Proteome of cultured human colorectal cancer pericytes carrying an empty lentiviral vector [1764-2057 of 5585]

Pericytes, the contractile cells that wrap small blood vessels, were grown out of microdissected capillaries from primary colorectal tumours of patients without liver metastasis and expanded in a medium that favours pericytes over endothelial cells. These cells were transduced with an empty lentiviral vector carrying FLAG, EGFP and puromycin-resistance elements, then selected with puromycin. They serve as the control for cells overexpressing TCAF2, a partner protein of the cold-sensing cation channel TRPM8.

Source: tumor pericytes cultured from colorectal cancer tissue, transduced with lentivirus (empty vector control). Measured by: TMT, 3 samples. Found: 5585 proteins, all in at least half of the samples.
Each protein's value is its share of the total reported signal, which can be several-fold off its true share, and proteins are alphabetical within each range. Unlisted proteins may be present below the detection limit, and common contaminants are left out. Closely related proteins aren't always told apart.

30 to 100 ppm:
symbol,accession
AASS,Q9UDR5
AATF,Q9NY61
ABCC1,P33527
ABCD3,P28288
ABHD14B,Q96IU4
ACAP2,Q15057
ACBD3,Q9H3P7
ADAM10,O14672
ADK,P55263
ADPGK,Q9BRR6
AGL,P35573
AKR1B10,O60218
ALDH1B1,P30837
ALG2,Q9H553
ANKFY1,Q9P2R3
ANKLE2,Q86XL3
ANKRD17,O75179
AP2A2,O94973
AP2S1,P53680
AP3M1,Q9Y2T2
ARHGAP29,Q52LW3
ARL1,P40616
ARPC5L,Q9BPX5
ASCC2,Q9H1I8
ASMTL,O95671
ATP13A1,Q9HD20
ATP6V1E1,P36543
BAG3,O95817
BAZ1A,Q9NRL2
BCAS2,O75934
BCS1L,Q9Y276
BICD2,Q8TD16
CARM1,Q86X55
CDKN2AIP,Q9NXV6
CFL2,Q9Y281
CHAMP1,Q96JM3
CHMP1A,Q9HD42
CIAPIN1,Q6FI81
CIP2A,Q8TCG1
CISD2,Q8N5K1
CLPB,Q9H078
CLPP,Q16740
CLTB,P09497
CNBP,P62633
COPS5,Q92905
COPZ1,P61923
CPSF3,Q9UKF6
CRNKL1,Q9BZJ0
CRYZ,Q08257
CTR9,Q6PD62
CUTA,O60888
CWC15,Q9P013
CWC22,Q9HCG8
CYP51A1,Q16850
DBNL,Q9UJU6
DCPS,Q96C86
DCTPP1,Q9H773
DCUN1D5,Q9BTE7
DDAH1,O94760
DDRGK1,Q96HY6
DDX20,Q9UHI6
DDX41,Q9UJV9
DDX56,Q9NY93
DENR,O43583
DFFA,O00273
DHODH,Q02127
DNAJA3,Q96EY1
DNAJC10,Q8IXB1
DNAJC2,Q99543
DNAJC3,Q13217
DRG2,P55039
EBP,Q15125
ECI2,O75521
EIF2B3,Q9NR50
EMC2,Q15006
ERC1,Q8IUD2
ESYT2,A0FGR8
EXOC3,O60645
EXOSC6,Q5RKV6
EXOSC7,Q15024
FADS2,O95864
FAF2,Q96CS3
FAM114A1,Q8IWE2
FBLN1,P23142
FDFT1,P37268
FIP1L1,Q6UN15
FOXK1,P85037
GATAD2A,Q86YP4
GET3,O43681
GHITM,Q9H3K2
GNL2,Q13823
GOLGA4,Q13439
GPX1,P07203
GRB2,P62993
GRWD1,Q9BQ67
GSTM1,P09488
GTF2F1,P35269
GTF3C1,Q12789
GYS1,P13807
H2AC21,Q8IUE6
H3C1,P68431
HDHD5,Q9BXW7
HEBP1,Q9NRV9
HEBP2,Q9Y5Z4
HELZ2,Q9BYK8
HERC4,Q5GLZ8
HERC5,Q9UII4
HIP1R,O75146
HPCAL1,P37235
HPF1,Q9NWY4
HSD17B2,P37059
HSPA14,Q0VDF9
IAH1,Q2TAA2
IDH3G,P51553
IK,Q13123
ILKAP,Q9H0C8
IMP4,Q96G21
IMPDH1,P20839
INTS3,Q68E01
IST1,P53990
ITGA3,P26006
ITPR3,Q14573
ITSN2,Q9NZM3
IVD,P26440
KANK2,Q63ZY3
KCTD12,Q96CX2
KIF20A,O95235
KNOP1,Q1ED39
KRI1,Q8N9T8
KRR1,Q13601
LAMTOR1,Q6IAA8
LARS2,Q15031
LAS1L,Q9Y4W2
LIG3,P49916
LPCAT1,Q8NF37
LPP,Q93052
LRRC41,Q15345
LSM3,P62310
LSM6,P62312
LUC7L3,O95232
LYPLA1,O75608
MAD2L1,Q13257
MAGT1,Q9H0U3
MAP2K2,P36507
MBNL1,Q9NR56
MCCC2,Q9HCC0
MCTS1,Q9ULC4
MDC1,Q14676
MEN1,O00255
MESD,Q14696
METTL5,Q9NRN9
MFGE8,Q08431
MGST3,O14880
MPRIP,Q6WCQ1
MRPL17,Q9NRX2
MRPL47,Q9HD33
MRPL9,Q9BYD2
MRPS23,Q9Y3D9
MRPS9,P82933
MTPAP,Q9NVV4
MVD,P53602
MYLK,Q15746
NAV1,Q8NEY1
NAXE,Q8NCW5
NDUFA4,O00483
NDUFAF2,Q8N183
NDUFC2,O95298
NDUFS2,O75306
NDUFV1,P49821
NEDD8,Q15843
NENF,Q9UMX5
NHERF1,O14745
NHP2,Q9NX24
NIBAN1,Q9BZQ8
NMD3,Q96D46
NOB1,Q9ULX3
NOC4L,Q9BVI4
NUP50,Q9UKX7
NUP85,Q9BW27
OCRL,Q01968
OGA,O60502
ORC5,O43913
PACSIN2,Q9UNF0
PAFAH1B3,Q15102
PANK4,Q9NVE7
PAPOLA,P51003
PARVA,Q9NVD7
PBDC1,Q9BVG4
PBK,Q96KB5
PCYT1A,P49585
PCYT2,Q99447
PDHX,O00330
PDLIM5,Q96HC4
PFDN4,Q9NQP4
PGRMC1,O00264
PKN2,Q16513
PLD3,Q8IV08
POFUT1,Q9H488
POGLUT3,Q7Z4H8
POLD1,P28340
POLDIP3,Q9BY77
POLR1B,Q9H9Y6
POLR2E,P19388
POLR3A,O14802
PPAT,Q06203
PPIH,O43447
PPP2R5D,Q14738
PPP4R3A,Q6IN85
PPP6R3,Q5H9R7
PRCP,P42785
PREP,P48147
PRMT3,O60678
PRRC2A,P48634
PSAP,P07602
PSMG2,Q969U7
PSPH,P78330
PTPA,Q15257
PUM1,Q14671
PWP1,Q13610
QTRT2,Q9H974
RAB3D,O95716
RAB3GAP2,Q9H2M9
RAB8B,Q92930
RAE1,P78406
RBBP5,Q15291
RBM17,Q96I25
RDH11,Q8TC12
RELA,Q04206
RIPOR1,Q6ZS17
RMDN1,Q96DB5
RPAP3,Q9H6T3
RPL7L1,Q6DKI1
RPP30,P78346
RPS6KA3,P51812
RRAS2,P62070
RTN3,O95197
SAP18,O00422
SEC24D,O94855
SEH1L,Q96EE3
SF3B4,Q15427
SF3B6,Q9Y3B4
SLC25A10,Q9UBX3
SLC25A22,Q9H936
SLFN5,Q08AF3
SMAD3,P84022
SNRPB2,P08579
SNX12,Q9UMY4
SNX6,Q9UNH7
SPART,Q8N0X7
SUMF2,Q8NBJ7
SUN2,Q9UH99
SYMPK,Q92797
SYPL1,Q16563
TACO1,Q9BSH4
TBCD,Q9BTW9
TBCE,Q15813
TCIRG1,Q13488
TGFBI,Q15582
THOC3,Q96J01
TIAL1,Q01085
TIMP1,P01033
TK1,P04183
TM9SF2,Q99805
TMCO1,Q9UM00
TOMM5,Q8N4H5
TP53,P04637
TRIM56,Q9BRZ2
TRIP10,Q15642
TRIP6,Q15654
TRMT112,Q9UI30
TRRAP,Q9Y4A5
TSG101,Q99816
TST,Q16762
TUBB2A,Q13885
TXNDC12,O95881
UACA,Q9BZF9
UBE2O,Q9C0C9
UBE3A,Q05086
UFM1,P61960
UHRF1,Q96T88
UQCRH,P07919
UROD,P06132
UTRN,P46939
VASP,P50552
VTA1,Q9NP79
YBX3,P16989
YLPM1,P49750
YME1L1,Q96TA2
ZC3H11A,O75152
ZMYND11,Q15326
ZNF512,Q96ME7
ZNFX1,Q9P2E3
ZPR1,O75312
ZW10,O43264